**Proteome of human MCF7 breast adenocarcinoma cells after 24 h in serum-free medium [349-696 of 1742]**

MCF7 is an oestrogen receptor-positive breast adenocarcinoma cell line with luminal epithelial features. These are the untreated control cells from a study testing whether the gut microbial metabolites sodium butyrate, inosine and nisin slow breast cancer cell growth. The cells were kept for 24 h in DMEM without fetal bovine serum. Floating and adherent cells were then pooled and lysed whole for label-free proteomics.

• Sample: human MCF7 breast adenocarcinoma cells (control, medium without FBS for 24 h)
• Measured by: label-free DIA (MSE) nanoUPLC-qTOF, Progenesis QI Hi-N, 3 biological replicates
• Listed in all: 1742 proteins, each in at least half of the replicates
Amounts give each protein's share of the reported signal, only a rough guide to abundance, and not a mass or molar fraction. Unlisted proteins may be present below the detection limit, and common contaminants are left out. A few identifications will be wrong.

349. DARS2, Aspartate--tRNA ligase, mitochondrial; 0.074%
350. ARF4, ADP-ribosylation factor 4; 0.074%
351. RPLP0, Large ribosomal subunit protein uL10; 0.074%
352. PHB1, Prohibitin 1; 0.074%
353. GLO1, Lactoylglutathione lyase; 0.073%
354. RPS20, Small ribosomal subunit protein uS10; 0.073%
355. BANF1, Barrier-to-autointegration factor; 0.073%
356. COX5A, Cytochrome c oxidase subunit 5A, mitochondrial; 0.073%
357. APRT, Adenine phosphoribosyltransferase; 0.072%
358. PPA1, Inorganic pyrophosphatase; 0.072%
359. EIF2S1, Eukaryotic translation initiation factor 2 subunit 1; 0.072%
360. CSE1L, Exportin-2; 0.072%
361. PSMD6, 26S proteasome non-ATPase regulatory subunit 6; 0.071%
362. ATP5PD, ATP synthase peripheral stalk subunit d, mitochondrial; 0.071%
363. CCT6A, T-complex protein 1 subunit zeta; 0.071%
364. AP1B1, AP-1 complex subunit beta-1; 0.071%
365. DLD, Dihydrolipoyl dehydrogenase, mitochondrial; 0.071%
366. PSMC2, 26S proteasome regulatory subunit 7; 0.07%
367. RPL27, Large ribosomal subunit protein eL27; 0.07%
368. PPFIA2, Liprin-alpha-2; 0.069%
369. TMEM205, Transmembrane protein 205; 0.069%
370. CAND1, Cullin-associated NEDD8-dissociated protein 1; 0.069%
371. DYNLL2, Dynein light chain 2, cytoplasmic; 0.069%
372. PHB2, Prohibitin-2; 0.069%
373. NDUFS1, NADH-ubiquinone oxidoreductase 75 kDa subunit, mitochondrial; 0.068%
374. TUT1, Speckle targeted PIP5K1A-regulated poly(A) polymerase; 0.068%
375. CRIP2, Cysteine-rich protein 2; 0.068%
376. TRA2B, Transformer-2 protein homolog beta; 0.067%
377. SEC22B, Vesicle-trafficking protein SEC22b; 0.067%
378. PSME2, Proteasome activator complex subunit 2; 0.067%
379. S100A16, Protein S100-A16; 0.067%
380. GRIK5, Glutamate receptor ionotropic, kainate 5; 0.067%
381. RBM8A, RNA-binding protein 8A; 0.066%
382. SHTN1, Shootin-1; 0.066%
383. RNH1, Ribonuclease inhibitor; 0.066%
384. HEATR6, HEAT repeat-containing protein 6; 0.065%
385. PCSK6, Proprotein convertase subtilisin/kexin type 6; 0.065%
386. BCAP31, B-cell receptor-associated protein 31; 0.065%
387. PSMA5, Proteasome subunit alpha type-5; 0.065%
388. NUTF2, Nuclear transport factor 2; 0.065%
389. ISOC1, Isochorismatase domain-containing protein 1; 0.065%
390. PPP2R1A, Serine/threonine-protein phosphatase 2A 65 kDa regulatory subunit A alpha isoform; 0.065%
391. AHSA1, Activator of 90 kDa heat shock protein ATPase homolog 1; 0.064%
392. NAP1L1, Nucleosome assembly protein 1-like 1; 0.064%
393. SRP68, Signal recognition particle subunit SRP68; 0.063%
394. PFKP, ATP-dependent 6-phosphofructokinase, platelet type; 0.063%
395. RAD23B, UV excision repair protein RAD23 homolog B; 0.063%
396. ECH1, Delta(3,5)-Delta(2,4)-dienoyl-CoA isomerase, mitochondrial; 0.063%
397. ATP5MK, ATP synthase F(0) complex subunit k, mitochondrial; 0.063%
398. ERH, Enhancer of rudimentary homolog; 0.063%
399. MCRS1, Microspherule protein 1; 0.063%
400. TAF11L11, TATA-box-binding protein-associated factor 11-like protein 11; 0.062%
401. EWSR1, RNA-binding protein EWS; 0.062%
402. SRSF2/SRSF8, Serine/arginine-rich splicing factor 2; 0.061%
403. CIRBP, Cold-inducible RNA-binding protein; 0.061%
404. ROCK2, Rho-associated protein kinase 2; 0.061%
405. RBM4/RBM4B, RNA-binding protein 4; 0.061%
406. DPP3, Dipeptidyl peptidase 3; 0.061%
407. PDAP1, 28 kDa heat- and acid-stable phosphoprotein; 0.061%
408. HDGF, Hepatoma-derived growth factor; 0.061%
409. VAT1, Synaptic vesicle membrane protein VAT-1 homolog; 0.061%
410. PNP, Purine nucleoside phosphorylase; 0.061%
411. YWHAH, 14-3-3 protein eta; 0.06%
412. HADHA, Trifunctional enzyme subunit alpha, mitochondrial; 0.06%
413. DDX17, Probable ATP-dependent RNA helicase DDX17; 0.06%
414. CTNNA1, Catenin alpha-1; 0.06%
415. TCP1, T-complex protein 1 subunit alpha; 0.06%
416. LAMP2, Lysosome-associated membrane glycoprotein 2; 0.06%
417. ISG15, Ubiquitin-like protein ISG15; 0.06%
418. PSMA4, Proteasome subunit alpha type-4; 0.06%
419. CALU, Calumenin; 0.06%
420. MATR3, Matrin-3; 0.059%
421. EIF3B, Eukaryotic translation initiation factor 3 subunit B; 0.059%
422. USP48, Ubiquitin carboxyl-terminal hydrolase 48; 0.059%
423. U2AF2, Splicing factor U2AF 65 kDa subunit; 0.059%
424. RPS17, Small ribosomal subunit protein eS17; 0.059%
425. STMN1/STMN2, Stathmin; 0.059%
426. CAPZA1, F-actin-capping protein subunit alpha-1; 0.058%
427. PDXK, Pyridoxal kinase; 0.058%
428. SNRPE, Small nuclear ribonucleoprotein E; 0.058%
429. SERBP1, SERPINE1 mRNA-binding protein 1; 0.058%
430. CAPRIN1, Caprin-1; 0.058%
431. SSBP1, Single-stranded DNA-binding protein, mitochondrial; 0.058%
432. NQO1, NAD(P)H dehydrogenase [quinone] 1; 0.058%
433. RAB1B/RAB1C, Ras-related protein Rab-1B; 0.058%
434. CBX1, Chromobox protein homolog 1; 0.058%
435. RPN2, Dolichyl-diphosphooligosaccharide--protein glycosyltransferase subunit 2; 0.058%
436. REEP5, Receptor expression-enhancing protein 5; 0.057%
437. FUBP3, Far upstream element-binding protein 3; 0.057%
438. STXBP2, Syntaxin-binding protein 2; 0.057%
439. PLEKHA7, Pleckstrin homology domain-containing family A member 7; 0.057%
440. PSMC5, 26S proteasome regulatory subunit 8; 0.057%
441. SF3B3, Splicing factor 3B subunit 3; 0.057%
442. ZNF582, Zinc finger protein 582; 0.057%
443. PGRMC1, Membrane-associated progesterone receptor component 1; 0.057%
444. PSMA7, Proteasome subunit alpha type-7; 0.057%
445. RAC1/RAC2/RAC3, Ras-related C3 botulinum toxin substrate 1; 0.057%
446. TECR, Very-long-chain enoyl-CoA reductase; 0.057%
447. ECHS1, Enoyl-CoA hydratase, mitochondrial; 0.056%
448. MGLL, Monoglyceride lipase; 0.056%
449. LRRC9, Leucine-rich repeat-containing protein 9; 0.056%
450. DDB1, DNA damage-binding protein 1; 0.056%
451. CYCS, Cytochrome c; 0.056%
452. HSPH1, Heat shock protein 105 kDa; 0.055%
453. CDC42, Cell division control protein 42 homolog; 0.055%
454. LTA4H, Leukotriene A-4 hydrolase; 0.055%
455. ACP1, Low molecular weight phosphotyrosine protein phosphatase; 0.055%
456. PDGFRA, Platelet-derived growth factor receptor alpha; 0.054%
457. IDH1, Isocitrate dehydrogenase [NADP] cytoplasmic; 0.054%
458. IDH2, Isocitrate dehydrogenase [NADP], mitochondrial; 0.054%
459. KDM5D, Lysine-specific demethylase 5D; 0.054%
460. KPNA2, Importin subunit alpha-1; 0.054%
461. SNRPF, Small nuclear ribonucleoprotein F; 0.054%
462. RUVBL2, RuvB-like 2; 0.054%
463. NAPA, Alpha-soluble NSF attachment protein; 0.053%
464. PDCD6IP, Programmed cell death 6-interacting protein; 0.053%
465. SEC23A, Protein transport protein Sec23A; 0.053%
466. DDOST, Dolichyl-diphosphooligosaccharide--protein glycosyltransferase 48 kDa subunit; 0.053%
467. EIF2S3/EIF2S3B, Eukaryotic translation initiation factor 2 subunit 3; 0.053%
468. COPB2, Coatomer subunit beta'; 0.052%
469. ABAT, 4-aminobutyrate aminotransferase, mitochondrial; 0.052%
470. GDI1, Rab GDP dissociation inhibitor alpha; 0.052%
471. PGK2, Phosphoglycerate kinase 2; 0.052%
472. PSAP, Prosaposin; 0.052%
473. MTPN, Myotrophin; 0.052%
474. RAB5C, Ras-related protein Rab-5C; 0.052%
475. EIF4G1, Eukaryotic translation initiation factor 4 gamma 1; 0.052%
476. DEK, Protein DEK; 0.051%
477. UQCRC1, Cytochrome b-c1 complex subunit 1, mitochondrial; 0.051%
478. PAICS, Bifunctional phosphoribosylaminoimidazole carboxylase/phosphoribosylaminoimidazole succinocarboxamide synthetase; 0.051%
479. PFKL, ATP-dependent 6-phosphofructokinase, liver type; 0.051%
480. GNAI2/GNAO1, Guanine nucleotide-binding protein G(i) subunit alpha-2; 0.051%
481. HMGB3, High mobility group protein B3; 0.051%
482. GSR, Glutathione reductase, mitochondrial; 0.051%
483. RAB2A, Ras-related protein Rab-2A; 0.05%
484. RPS15, Small ribosomal subunit protein uS19; 0.05%
485. JPT1, Jupiter microtubule associated homolog 1; 0.05%
486. GSTZ1, Maleylacetoacetate isomerase; 0.05%
487. RPL32, Large ribosomal subunit protein eL32; 0.05%
488. IQGAP1, Ras GTPase-activating-like protein IQGAP1; 0.05%
489. BLVRA, Biliverdin reductase A; 0.05%
490. RAB11B/RAB11A, Ras-related protein Rab-11B; 0.05%
491. PRDX3, Thioredoxin-dependent peroxide reductase, mitochondrial; 0.05%
492. G3BP1, Ras GTPase-activating protein-binding protein 1; 0.049%
493. BSG, Basigin; 0.049%
494. SNU13, NHP2-like protein 1; 0.049%
495. SEC13, Protein SEC13 homolog; 0.049%
496. BASP1, Brain acid soluble protein 1; 0.049%
497. PTPN1, Tyrosine-protein phosphatase non-receptor type 1; 0.049%
498. HNRNPDL, Heterogeneous nuclear ribonucleoprotein D-like; 0.049%
499. HNRNPH2, Heterogeneous nuclear ribonucleoprotein H2; 0.049%
500. ARPC4, Actin-related protein 2/3 complex subunit 4; 0.048%
501. PSMB3, Proteasome subunit beta type-3; 0.048%
502. HSPA4, Heat shock 70 kDa protein 4; 0.048%
503. TMED2, Transmembrane emp24 domain-containing protein 2; 0.048%
504. IPO5, Importin-5; 0.048%
505. PPP2CA/PPP2CB, Serine/threonine-protein phosphatase 2A catalytic subunit alpha isoform; 0.048%
506. GARS1, Glycine--tRNA ligase; 0.047%
507. TBC1D15, TBC1 domain family member 15; 0.047%
508. FDPS, Farnesyl pyrophosphate synthase; 0.047%
509. TMED10, Transmembrane emp24 domain-containing protein 10; 0.047%
510. NDUFV1, NADH dehydrogenase [ubiquinone] flavoprotein 1, mitochondrial; 0.047%
511. ESD, S-formylglutathione hydrolase; 0.047%
512. EZH2, Histone-lysine N-methyltransferase EZH2; 0.047%
513. LASP1, LIM and SH3 domain protein 1; 0.047%
514. MYOF, Myoferlin; 0.047%
515. SRP14, Signal recognition particle 14 kDa protein; 0.046%
516. NDUFAB1, Acyl carrier protein, mitochondrial; 0.046%
517. OTUB1, Ubiquitin thioesterase OTUB1; 0.046%
518. ESYT1, Extended synaptotagmin-1; 0.046%
519. RUVBL1, RuvB-like 1; 0.045%
520. EHD1, EH domain-containing protein 1; 0.045%
521. FRMD7, FERM domain-containing protein 7; 0.045%
522. ALDH18A1, Delta-1-pyrroline-5-carboxylate synthase; 0.045%
523. ACTR2, Actin-related protein 2; 0.044%
524. SND1, Staphylococcal nuclease domain-containing protein 1; 0.044%
525. PABPC1, Polyadenylate-binding protein 1; 0.044%
526. PSMC6, 26S proteasome regulatory subunit 10B; 0.044%
527. TPD52, Tumor protein D52; 0.044%
528. ZNF518A, Zinc finger protein 518A; 0.043%
529. HSD17B4, Peroxisomal multifunctional enzyme type 2; 0.043%
530. PPP1R14B, Protein phosphatase 1 regulatory subunit 14B; 0.043%
531. PRDX4, Peroxiredoxin-4; 0.043%
532. IDH3A, Isocitrate dehydrogenase [NAD] subunit alpha, mitochondrial; 0.043%
533. SLC3A2, Amino acid transporter heavy chain SLC3A2; 0.043%
534. TBCA, Tubulin-specific chaperone A; 0.043%
535. PDLIM1, PDZ and LIM domain protein 1; 0.043%
536. ATP5PO, ATP synthase peripheral stalk subunit OSCP, mitochondrial; 0.042%
537. HYOU1, Hypoxia up-regulated protein 1; 0.042%
538. ZNF470, Zinc finger protein 470; 0.042%
539. CSRP1, Cysteine and glycine-rich protein 1; 0.042%
540. DYNC1H1, Cytoplasmic dynein 1 heavy chain 1; 0.042%
541. PPA2, Inorganic pyrophosphatase 2, mitochondrial; 0.042%
542. GOT2, Aspartate aminotransferase, mitochondrial; 0.042%
543. SF3B1, Splicing factor 3B subunit 1; 0.042%
544. CCDC18, Coiled-coil domain-containing protein 18; 0.041%
545. CAB39, Calcium-binding protein 39; 0.041%
546. TMED9, Transmembrane emp24 domain-containing protein 9; 0.041%
547. WARS1, Tryptophan--tRNA ligase, cytoplasmic; 0.041%
548. PTMA, Prothymosin alpha; 0.041%
549. AIFM1, Apoptosis-inducing factor 1, mitochondrial; 0.041%
550. VCL, Vinculin; 0.041%
551. SF3B4, Splicing factor 3B subunit 4; 0.04%
552. GNAI3, Guanine nucleotide-binding protein G(i) subunit alpha-3; 0.04%
553. TXNDC17, Thioredoxin domain-containing protein 17; 0.04%
554. COPA, Coatomer subunit alpha; 0.04%
555. MCM7, DNA replication licensing factor MCM7; 0.04%
556. RTEL1, Regulator of telomere elongation helicase 1; 0.04%
557. CS, Citrate synthase, mitochondrial; 0.04%
558. DARS1, Aspartate--tRNA ligase, cytoplasmic; 0.04%
559. CDC37, Hsp90 co-chaperone Cdc37; 0.04%
560. GGCT, Gamma-glutamylcyclotransferase; 0.04%
561. GSPT1, Eukaryotic peptide chain release factor GTP-binding subunit ERF3A; 0.04%
562. MARCKSL1, MARCKS-related protein; 0.04%
563. ARPC5, Actin-related protein 2/3 complex subunit 5; 0.039%
564. DDX21, Nucleolar RNA helicase 2; 0.039%
565. RPS28, Small ribosomal subunit protein eS28; 0.039%
566. DHX15, ATP-dependent RNA helicase DHX15; 0.039%
567. RAB39B, Ras-related protein Rab-39B; 0.039%
568. GRK6, G protein-coupled receptor kinase 6; 0.039%
569. CBR1, Carbonyl reductase [NADPH] 1; 0.039%
570. EIF1AX/EIF1AY, Eukaryotic translation initiation factor 1A, X-chromosomal; 0.039%
571. DPYSL2/DPYSL3, Dihydropyrimidinase-related protein 2; 0.039%
572. VDAC1, Non-selective voltage-gated ion channel VDAC1; 0.039%
573. MAT2A/MAT1A, S-adenosylmethionine synthase isoform type-2; 0.038%
574. PSMC1, 26S proteasome regulatory subunit 4; 0.038%
575. ACTN1, Alpha-actinin-1; 0.038%
576. RASGRF1, Ras-specific guanine nucleotide-releasing factor 1; 0.038%
577. KIAA0100, KIAA0100 protein; 0.038%
578. ALDH4A1, Delta-1-pyrroline-5-carboxylate dehydrogenase, mitochondrial; 0.038%
579. KPNB1, Importin subunit beta-1; 0.038%
580. NUDC, Nuclear migration protein nudC; 0.038%
581. NAXE, NAD(P)H-hydrate epimerase; 0.038%
582. JUP, Junction plakoglobin; 0.038%
583. HPRT1, Hypoxanthine-guanine phosphoribosyltransferase; 0.038%
584. SNX2, Sorting nexin-2; 0.037%
585. ADAMTSL1, ADAMTS-like protein 1; 0.037%
586. PLEC, Plectin; 0.037%
587. SDHA, Succinate dehydrogenase [ubiquinone] flavoprotein subunit, mitochondrial; 0.037%
588. DIS3L, DIS3-like exonuclease 1; 0.037%
589. CSNK2A1/CSNK2A3, Casein kinase II subunit alpha; 0.037%
590. OLA1, Obg-like ATPase 1; 0.037%
591. MYO5C, Unconventional myosin-Vc; 0.037%
592. TUBB2B/TUBB2A, Tubulin beta-2B chain; 0.037%
593. SHMT2, Serine hydroxymethyltransferase, mitochondrial; 0.037%
594. SFXN1/SFXN3, Sideroflexin-1; 0.037%
595. KAT14, Cysteine-rich protein 2-binding protein; 0.037%
596. HADHB, Trifunctional enzyme subunit beta, mitochondrial; 0.036%
597. GMPS, GMP synthase [glutamine-hydrolyzing]; 0.036%
598. ARL8B/ARL8A, ADP-ribosylation factor-like protein 8B; 0.036%
599. ENSA, Alpha-endosulfine; 0.036%
600. ATP5MF, ATP synthase F(0) complex subunit f, mitochondrial; 0.036%
601. ETF1, Eukaryotic peptide chain release factor subunit 1; 0.036%
602. FIS1, Mitochondrial fission 1 protein; 0.036%
603. CACYBP, Calcyclin-binding protein; 0.036%
604. PSMD2, 26S proteasome non-ATPase regulatory subunit 2; 0.036%
605. IPO4, Importin-4; 0.036%
606. NARS1, Asparagine--tRNA ligase, cytoplasmic; 0.035%
607. CACNB3, Voltage-dependent L-type calcium channel subunit beta-3; 0.035%
608. DDX1, ATP-dependent RNA helicase DDX1; 0.035%
609. ABCB4, Phosphatidylcholine translocator ABCB4; 0.035%
610. DYNLL1, Dynein light chain 1, cytoplasmic; 0.035%
611. LUC7L3, Luc7-like protein 3; 0.035%
612. MLEC, Malectin; 0.035%
613. ADRM1, Proteasomal ubiquitin receptor ADRM1; 0.035%
614. MCM6, DNA replication licensing factor MCM6; 0.035%
615. DDX50, ATP-dependent RNA helicase DDX50; 0.035%
616. IMMT, MICOS complex subunit MIC60; 0.035%
617. SARS1, Serine--tRNA ligase, cytoplasmic; 0.035%
618. HNRNPH3, Heterogeneous nuclear ribonucleoprotein H3; 0.035%
619. USP5, Ubiquitin carboxyl-terminal hydrolase 5; 0.035%
620. GRB2, Growth factor receptor-bound protein 2; 0.034%
621. LAP3, Cytosol aminopeptidase; 0.034%
622. MAP4, Microtubule-associated protein 4; 0.034%
623. BUB3, Mitotic checkpoint protein BUB3; 0.034%
624. RBM14, RNA-binding protein 14; 0.034%
625. INO80, Chromatin-remodeling ATPase INO80; 0.034%
626. BAX, Apoptosis regulator BAX; 0.034%
627. MYO5A, Unconventional myosin-Va; 0.034%
628. UFM1, Ubiquitin-fold modifier 1; 0.034%
629. TBC1D31, TBC1 domain family member 31; 0.034%
630. POR, NADPH--cytochrome P450 reductase; 0.034%
631. ARL6IP5, PRA1 family protein 3; 0.034%
632. SURF4, Surfeit locus protein 4; 0.033%
633. SEPTIN2, Septin-2; 0.033%
634. PAPSS2, Bifunctional 3'-phosphoadenosine 5'-phosphosulfate synthase 2; 0.033%
635. IDI1, Isopentenyl-diphosphate Delta-isomerase 1; 0.033%
636. MCM3, DNA replication licensing factor MCM3; 0.033%
637. PSMC3, 26S proteasome regulatory subunit 6A; 0.033%
638. MYH3, Myosin-3; 0.033%
639. SYAP1, Synapse-associated protein 1; 0.033%
640. HEXB, Beta-hexosaminidase subunit beta; 0.033%
641. PSMD3, 26S proteasome non-ATPase regulatory subunit 3; 0.033%
642. CSDE1, Cold shock domain-containing protein E1; 0.032%
643. HK1, Hexokinase-1; 0.032%
644. EIF6, Eukaryotic translation initiation factor 6; 0.032%
645. RARS1, Arginine--tRNA ligase, cytoplasmic; 0.032%
646. CNBP, CCHC-type zinc finger nucleic acid binding protein; 0.032%
647. APMAP, Adipocyte plasma membrane-associated protein; 0.032%
648. TARDBP, TAR DNA-binding protein 43; 0.032%
649. NIBAN2, Protein Niban 2; 0.032%
650. STAM2, Signal transducing adapter molecule 2; 0.032%
651. CACNA2D3, Voltage-dependent calcium channel subunit alpha-2/delta-3; 0.032%
652. BRIX1, Ribosome biogenesis protein BRX1 homolog; 0.032%
653. ANKMY1, Ankyrin repeat and MYND domain-containing protein 1; 0.031%
654. ELOC, Elongin-C; 0.031%
655. FABP5, Fatty acid-binding protein 5; 0.031%
656. SLC25A1, Tricarboxylate transport protein, mitochondrial; 0.031%
657. DNAJA1, DnaJ homolog subfamily A member 1; 0.031%
658. COMT, Catechol O-methyltransferase; 0.031%
659. GNB2/GNB4, Guanine nucleotide-binding protein G(I)/G(S)/G(T) subunit beta-2; 0.031%
660. TXNRD1, Thioredoxin reductase 1, cytoplasmic; 0.031%
661. XPO1, Exportin-1; 0.031%
662. SMC4, Structural maintenance of chromosomes protein 4; 0.031%
663. WDR1, WD repeat-containing protein 1; 0.031%
664. ARCN1, Coatomer subunit delta; 0.031%
665. TUBB, Tubulin beta chain; 0.031%
666. FBXL19, F-box/LRR-repeat protein 19; 0.031%
667. MT-CO2, Cytochrome c oxidase subunit 2; 0.03%
668. CUTA, Protein CutA; 0.03%
669. EIF5, Eukaryotic translation initiation factor 5; 0.03%
670. KHSRP, Far upstream element-binding protein 2; 0.03%
671. SLC25A10/MRPL12, Mitochondrial dicarboxylate carrier; 0.03%
672. CBX5, Chromobox protein homolog 5; 0.03%
673. BZW1, eIF5-mimic protein 2; 0.03%
674. FAM120A, Constitutive coactivator of PPAR-gamma-like protein 1; 0.03%
675. RAE1, mRNA export factor RAE1; 0.03%
676. DNM2, Dynamin-2; 0.03%
677. PSMD11, 26S proteasome non-ATPase regulatory subunit 11; 0.03%
678. VBP1, Prefoldin subunit 3; 0.03%
679. ALS2, Alsin; 0.03%
680. MCM5, DNA replication licensing factor MCM5; 0.03%
681. GLUD1, Glutamate dehydrogenase 1, mitochondrial; 0.03%
682. PPP1R7, Protein phosphatase 1 regulatory subunit 7; 0.03%
683. PSMC4, 26S proteasome regulatory subunit 6B; 0.029%
684. GOT1, Aspartate aminotransferase, cytoplasmic; 0.029%
685. BAG3, BAG family molecular chaperone regulator 3; 0.029%
686. GPD2, Glycerol-3-phosphate dehydrogenase, mitochondrial; 0.029%
687. ARPC3, Actin-related protein 2/3 complex subunit 3; 0.029%
688. DHCR7, 7-dehydrocholesterol reductase; 0.029%
689. GOLGB1, Golgin subfamily B member 1; 0.029%
690. YBX3, Y-box-binding protein 3; 0.029%
691. GRSF1, G-rich sequence factor 1; 0.029%
692. ARL6IP1, ADP-ribosylation factor-like protein 6-interacting protein 1; 0.029%
693. ACACB, Acetyl-CoA carboxylase 2; 0.029%
694. SLC25A3, Solute carrier family 25 member 3; 0.029%
695. UQCRB, Cytochrome b-c1 complex subunit 7; 0.029%
696. GET3, ATPase GET3; 0.029%